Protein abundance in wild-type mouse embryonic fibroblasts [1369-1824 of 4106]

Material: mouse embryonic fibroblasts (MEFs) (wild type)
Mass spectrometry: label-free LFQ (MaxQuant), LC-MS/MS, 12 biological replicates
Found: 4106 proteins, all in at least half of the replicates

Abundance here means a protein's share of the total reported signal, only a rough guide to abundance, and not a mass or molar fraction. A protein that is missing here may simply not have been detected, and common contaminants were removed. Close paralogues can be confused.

1369. Poldip3: 90 ppm
1370. Rprd1b: 89 ppm
1371. Atp6v1c1: 89 ppm
1372. Snrnp40: 89 ppm
1373. Ythdf3: 89 ppm
1374. Blmh: 89 ppm
1375. Acot2/Acot1: 89 ppm
1376. Nckap1: 88 ppm
1377. Vamp8: 88 ppm
1378. Atp1b3: 88 ppm
1379. Rragc/Rragd: 88 ppm
1380. Cox5b: 88 ppm
1381. Arhgef2: 88 ppm
1382. Glrx: 88 ppm
1383. Txndc17: 87 ppm
1384. Dclk1: 87 ppm
1385. Gnaq: 87 ppm
1386. Prpf6: 87 ppm
1387. Tmx3: 87 ppm
1388. Atp6v0c: 87 ppm
1389. Jpt2: 87 ppm
1390. Vbp1: 86 ppm
1391. Fech: 86 ppm
1392. Bcas2: 86 ppm
1393. Lgals3bp: 86 ppm
1394. Vamp3: 86 ppm
1395. Cops8: 85 ppm
1396. Sec31b: 85 ppm, detected in 8 of 12
1397. Gclm: 85 ppm
1398. Pfdn2: 85 ppm
1399. Amdhd2: 85 ppm
1400. Dnajc3: 84 ppm
1401. Hook3: 84 ppm
1402. Mpp1: 84 ppm
1403. Atp5mg: 84 ppm
1404. Lss: 84 ppm
1405. Rpa3: 83 ppm
1406. Cnot1: 83 ppm
1407. Gcat: 83 ppm
1408. Fis1: 83 ppm
1409. Arfip1: 83 ppm
1410. Ddx46: 83 ppm
1411. Ptrh2: 83 ppm
1412. Tcerg1: 83 ppm
1413. Serpine1: 83 ppm
1414. Cotl1: 83 ppm
1415. Pxn: 83 ppm
1416. Prrc2c: 83 ppm
1417. Dpp7: 83 ppm
1418. Rnps1: 83 ppm
1419. Snw1: 83 ppm
1420. Carhsp1: 83 ppm
1421. Dynlt1: 82 ppm
1422. Prpf40a: 82 ppm
1423. B2m: 82 ppm
1424. Srprb: 82 ppm
1425. Lmo7: 82 ppm
1426. Ndufs3: 82 ppm
1427. Grb2: 82 ppm
1428. Pcnp: 82 ppm
1429. Slc25a11: 82 ppm
1430. Cyb5r1: 81 ppm
1431. Ccar1: 81 ppm
1432. Pycr3: 81 ppm
1433. Ddx23: 81 ppm
1434. Plrg1: 81 ppm
1435. Ufm1: 81 ppm
1436. Polr2b: 81 ppm
1437. Ncapd2: 81 ppm
1438. U2surp: 81 ppm
1439. Mlec: 81 ppm
1440. Blvrb: 81 ppm
1441. Nudt9: 81 ppm
1442. P3h3: 80 ppm
1443. Prrc1: 80 ppm
1444. Ece1: 80 ppm
1445. Fth1: 80 ppm
1446. Ybx3: 80 ppm
1447. Esyt2: 80 ppm
1448. Sfxn1: 80 ppm
1449. Ndufs6: 80 ppm
1450. Emc1: 80 ppm
1451. Naa10: 80 ppm
1452. Rbm25: 79 ppm
1453. Dock7: 79 ppm
1454. Abi1: 79 ppm
1455. Oxr1: 78 ppm
1456. Sf3a2: 78 ppm
1457. Ndufa13: 78 ppm
1458. Tyms: 78 ppm
1459. Rfc4: 78 ppm
1460. Lsm6: 78 ppm
1461. Srsf10: 78 ppm
1462. Nptn: 77 ppm
1463. Iars2: 77 ppm
1464. Snap23: 77 ppm
1465. Lypla2: 77 ppm
1466. Cbfb: 77 ppm
1467. Nup205: 77 ppm
1468. Ipo4: 77 ppm
1469. Smarcc2: 76 ppm
1470. Tbcb: 76 ppm
1471. Strn3: 76 ppm
1472. Nap1l4: 76 ppm
1473. Eif4a2: 76 ppm
1474. Apip: 76 ppm
1475. Mpst: 76 ppm
1476. Safb: 76 ppm
1477. Twf2: 75 ppm
1478. P3h4: 75 ppm
1479. Mvk: 75 ppm
1480. Akr1b8: 75 ppm
1481. Lbr: 75 ppm
1482. Nup50: 75 ppm
1483. Lzic: 75 ppm
1484. Gfus: 75 ppm
1485. Ptms: 75 ppm
1486. Pfdn6: 74 ppm
1487. Man2a1: 74 ppm
1488. Cav2: 74 ppm
1489. Stk3: 74 ppm
1490. Huwe1: 74 ppm
1491. Rab18: 74 ppm
1492. Rps27: 74 ppm
1493. Nucb2: 74 ppm
1494. Sorbs3: 74 ppm
1495. Pepd: 74 ppm
1496. Decr1: 74 ppm
1497. Acot13: 73 ppm
1498. Snrpe: 73 ppm
1499. H1-3: 73 ppm
1500. Galnt2: 73 ppm
1501. Pdcd5: 73 ppm
1502. Pbdc1: 73 ppm
1503. Hip1: 73 ppm
1504. Cpox: 73 ppm
1505. Lamb1: 73 ppm
1506. Msh6: 73 ppm
1507. Fstl1: 72 ppm
1508. Sec61b: 72 ppm, detected in 11 of 12
1509. Pmm2: 72 ppm
1510. Hspb1: 72 ppm
1511. Cd9: 72 ppm
1512. Ndufv2: 72 ppm
1513. Golgb1: 72 ppm
1514. Anln: 72 ppm
1515. Atp5f1e: 72 ppm
1516. Ndufs5: 72 ppm
1517. Btf3l4: 72 ppm
1518. Rab5c: 71 ppm
1519. Tial1: 71 ppm
1520. Htatsf1: 71 ppm
1521. Flot2: 71 ppm
1522. Fam98b: 71 ppm
1523. Cox6a1: 71 ppm, detected in 11 of 12
1524. Niban1: 71 ppm
1525. Timm50: 71 ppm
1526. Tuba4a: 71 ppm
1527. Adi1: 71 ppm
1528. Rhoc: 71 ppm
1529. App: 71 ppm
1530. Gatad2b: 70 ppm
1531. Nup107: 70 ppm
1532. Fam50a: 70 ppm
1533. Gtf2f2: 70 ppm
1534. Ncbp1: 70 ppm
1535. Lamtor2: 70 ppm
1536. Tns3: 70 ppm
1537. Pabpn1: 70 ppm
1538. Sumf1: 70 ppm
1539. Znf326: 70 ppm
1540. Crabp2: 70 ppm
1541. Arhgef7: 70 ppm
1542. Smchd1: 70 ppm
1543. Sqor: 70 ppm
1544. Pef1: 69 ppm
1545. Brix1: 69 ppm
1546. Srp54: 69 ppm
1547. Acbd3: 69 ppm
1548. Add3: 69 ppm
1549. Nudcd2: 69 ppm
1550. Pmpca: 69 ppm
1551. Camk2g: 68 ppm
1552. Dlg1: 68 ppm
1553. Bsg: 68 ppm
1554. Sec63: 68 ppm
1555. Cul5: 68 ppm
1556. Hibadh: 68 ppm
1557. Rraga: 68 ppm
1558. Sart3: 68 ppm
1559. Lnpep: 68 ppm
1560. Slc25a1: 68 ppm
1561. Cul3: 68 ppm
1562. Hmox2: 67 ppm
1563. Gla: 67 ppm
1564. Clip1: 67 ppm
1565. Nudt5: 67 ppm
1566. Nae1: 67 ppm
1567. Pfdn5: 67 ppm
1568. Ndufb9: 66 ppm
1569. Cggbp1: 66 ppm
1570. Ppp3ca: 66 ppm
1571. Ist1: 66 ppm
1572. Crabp1: 66 ppm
1573. Dohh: 66 ppm
1574. Ube2z: 66 ppm
1575. Hsd17b11: 66 ppm
1576. Nrbp1: 66 ppm
1577. Atp5mk: 66 ppm
1578. Tiprl: 66 ppm
1579. Gchfr: 65 ppm
1580. Sbds: 65 ppm
1581. Myh14: 65 ppm, detected in 6 of 12
1582. Ddx3y: 65 ppm
1583. Wdr82: 65 ppm
1584. Stat1: 65 ppm
1585. Cryz: 65 ppm
1586. Map1b: 65 ppm
1587. Mcts1: 65 ppm
1588. Map1s: 65 ppm
1589. Wdr12: 65 ppm
1590. Polr2a: 65 ppm
1591. Inf2: 65 ppm
1592. Aga: 65 ppm
1593. Anp32e: 65 ppm
1594. Copz1: 65 ppm
1595. Nup153: 64 ppm
1596. Mmut: 64 ppm
1597. Dusp3: 64 ppm
1598. Myo7a: 64 ppm
1599. Rab35: 64 ppm
1600. Srp68: 64 ppm
1601. Myo5a: 64 ppm
1602. Sqstm1: 64 ppm
1603. Prrx1: 64 ppm
1604. Pawr: 63 ppm
1605. Lmnb2: 63 ppm
1606. Snrpc: 63 ppm
1607. Erc1: 63 ppm
1608. Rfc5: 63 ppm
1609. Epm2aip1: 63 ppm
1610. Map2k2: 63 ppm
1611. Tbc1d15: 63 ppm
1612. Aqp1: 63 ppm
1613. Uqcrfs1: 63 ppm
1614. Fat1: 63 ppm
1615. Tollip: 63 ppm
1616. Timp3: 63 ppm
1617. Lamb2: 63 ppm
1618. Cnpy3: 63 ppm
1619. Hspa2: 62 ppm
1620. Arf6: 62 ppm
1621. Csnk2a2: 62 ppm
1622. Cxcl12: 62 ppm
1623. Kpna6: 62 ppm
1624. Phldb2: 62 ppm
1625. Pafah1b3: 62 ppm
1626. Znf207: 62 ppm
1627. Washc2: 61 ppm
1628. Rbx1: 61 ppm
1629. Abcd3: 61 ppm
1630. Ttn: 61 ppm, detected in 11 of 12
1631. Snrpa: 61 ppm
1632. Atp13a1: 61 ppm
1633. Pofut2: 61 ppm
1634. Rnpep: 61 ppm
1635. Pmpcb: 61 ppm
1636. Qki: 60 ppm
1637. Timm44: 60 ppm
1638. Luc7l3: 60 ppm
1639. Ogt: 60 ppm
1640. Ccdc22: 60 ppm
1641. Eps15l1: 60 ppm
1642. Prrc2a: 60 ppm
1643. Ptbp3: 60 ppm
1644. Ralb: 60 ppm
1645. Nmral1: 60 ppm
1646. Creld2: 60 ppm
1647. Rcc1: 60 ppm
1648. Tsfm: 60 ppm
1649. Cherp: 60 ppm
1650. Ripk3: 60 ppm
1651. Ppp2r1b: 60 ppm
1652. Lsm8: 59 ppm
1653. Ubap2: 59 ppm
1654. Lamc1: 59 ppm
1655. Sart1: 59 ppm
1656. Dnajc10: 59 ppm
1657. Gtf2i: 59 ppm
1658. Bpnt1: 59 ppm
1659. Atp6ap1: 58 ppm
1660. Smarce1: 58 ppm
1661. Nek7: 58 ppm
1662. Tax1bp3: 58 ppm
1663. Nenf: 58 ppm
1664. Rbm15: 58 ppm
1665. Bcat2: 58 ppm
1666. Prpf3: 58 ppm
1667. Plpp3: 58 ppm
1668. Kgd4: 58 ppm
1669. Aldh6a1: 58 ppm
1670. Usp15: 58 ppm
1671. Txlna: 57 ppm
1672. Prkra: 57 ppm
1673. Ctps2: 57 ppm
1674. Ehbp1l1: 57 ppm
1675. Larp1: 57 ppm
1676. Vps26b: 57 ppm
1677. Ndufa7: 57 ppm
1678. Chchd2: 57 ppm
1679. Nudcd1: 56 ppm
1680. Oga: 56 ppm
1681. Suclg2: 56 ppm
1682. Cdk2: 56 ppm
1683. Gfm1: 56 ppm
1684. Tbl1x: 56 ppm
1685. Cul1: 56 ppm
1686. Ccar2: 56 ppm
1687. Wasf2: 56 ppm
1688. Gpc4: 56 ppm
1689. Gtf2f1: 56 ppm
1690. Parp3: 56 ppm
1691. Sumf2: 56 ppm
1692. Bckdha: 56 ppm
1693. Pdxk: 55 ppm
1694. Map6: 55 ppm, detected in 11 of 12
1695. S100a13: 55 ppm
1696. Ptpn21: 55 ppm, detected in 10 of 12
1697. Cisd1: 55 ppm
1698. Larp7: 55 ppm
1699. Map1a: 55 ppm
1700. Acadsb: 55 ppm
1701. Rab8a: 55 ppm
1702. Rras2: 55 ppm
1703. Jup: 54 ppm
1704. Trnt1: 54 ppm
1705. Ano6: 54 ppm
1706. Tcirg1: 54 ppm
1707. Gusb: 54 ppm
1708. Dctn4: 54 ppm
1709. Spcs2: 54 ppm
1710. Sdf2: 54 ppm
1711. Mrto4: 54 ppm
1712. Ago2: 54 ppm
1713. Elp1: 54 ppm
1714. Grb10: 54 ppm
1715. Prkaa1: 54 ppm
1716. Mtrex: 54 ppm
1717. Lypla1: 54 ppm
1718. Ppp1r14b: 54 ppm
1719. P4ha3: 54 ppm, detected in 10 of 12
1720. Lmf2: 53 ppm
1721. Ppp1r18: 53 ppm
1722. Drg1: 53 ppm
1723. Psme3: 53 ppm
1724. Gnai3: 53 ppm
1725. Oxsr1: 53 ppm
1726. Ppih: 53 ppm
1727. Grhpr: 53 ppm
1728. Ndufa6: 53 ppm
1729. Arfgap1: 53 ppm
1730. Tomm22: 53 ppm
1731. Ykt6: 53 ppm
1732. Zmpste24: 53 ppm
1733. Syne3: 53 ppm
1734. Q8C3W1 Uncharacterized protein C1orf198 homolog: 53 ppm
1735. Bag1: 53 ppm
1736. Macf1: 53 ppm
1737. Akr7a2: 52 ppm
1738. Cops7a: 52 ppm
1739. Fxr2: 52 ppm
1740. Syap1: 52 ppm
1741. Cbx1: 52 ppm
1742. Ndufa5: 52 ppm
1743. Adrm1: 52 ppm
1744. Dhrs1: 52 ppm
1745. Bid: 52 ppm
1746. Carm1: 52 ppm
1747. Actr1b: 52 ppm
1748. Sdcbp: 52 ppm
1749. Arfgap2: 51 ppm
1750. H2ac20/Hist2h2aa1: 51 ppm, detected in 10 of 12
1751. Itpr3: 51 ppm
1752. Kif11: 51 ppm
1753. Rnf213: 51 ppm
1754. Pdcd11: 51 ppm
1755. Cask: 51 ppm
1756. Nfkb2: 51 ppm
1757. Tmx1: 51 ppm
1758. Clint1: 51 ppm
1759. Clpp: 51 ppm
1760. Nup35: 51 ppm
1761. Srsf11: 51 ppm
1762. Syne1: 51 ppm
1763. Phf5a: 51 ppm
1764. Ankfy1: 51 ppm
1765. Ppp1r8: 51 ppm
1766. Rab21: 51 ppm
1767. Ncoa5: 51 ppm
1768. Ppp5c: 51 ppm
1769. Rps6ka3: 51 ppm
1770. Gnl3: 51 ppm
1771. Ndufab1: 50 ppm
1772. Rad21: 50 ppm
1773. Cpsf7: 50 ppm
1774. Gnpda1: 50 ppm
1775. Itgb5: 50 ppm
1776. Tmtc3: 50 ppm
1777. Sec24b: 50 ppm
1778. Triobp: 50 ppm
1779. Mpi: 50 ppm
1780. Prmt5: 50 ppm
1781. Czib: 50 ppm
1782. Nras: 50 ppm
1783. Prpf31: 50 ppm
1784. Mrpl12: 50 ppm
1785. Ppt1: 50 ppm
1786. Xpo5: 50 ppm
1787. Tbce: 50 ppm
1788. Fkbp11: 50 ppm
1789. Washc5: 50 ppm
1790. Irf2bpl: 49 ppm
1791. Arpc5l: 49 ppm
1792. Rbbp9: 49 ppm
1793. Fam162a: 49 ppm
1794. Rbm17: 49 ppm
1795. Vta1: 49 ppm
1796. Lsm4: 49 ppm
1797. Ero1a: 49 ppm
1798. Paip1: 49 ppm
1799. Lipa: 49 ppm
1800. Lin7c: 49 ppm
1801. Enah: 49 ppm
1802. Srrm1: 49 ppm
1803. Gpc1: 49 ppm
1804. Aldh16a1: 49 ppm
1805. Hmgn2: 48 ppm
1806. Golga2: 48 ppm
1807. Dnajc7: 48 ppm
1808. M6pr: 48 ppm
1809. Trappc3: 48 ppm
1810. Opa1: 48 ppm
1811. Egfr: 48 ppm
1812. Yap1: 48 ppm
1813. Plekho2: 48 ppm
1814. Srsf9: 48 ppm
1815. Irgm1: 48 ppm
1816. Nup160: 48 ppm
1817. Fah: 48 ppm
1818. Gar1: 48 ppm
1819. Ncapg: 48 ppm
1820. Cdh13: 48 ppm
1821. Src: 47 ppm
1822. Akt1: 47 ppm
1823. Plod2: 47 ppm
1824. Uaca: 47 ppm, detected in 7 of 12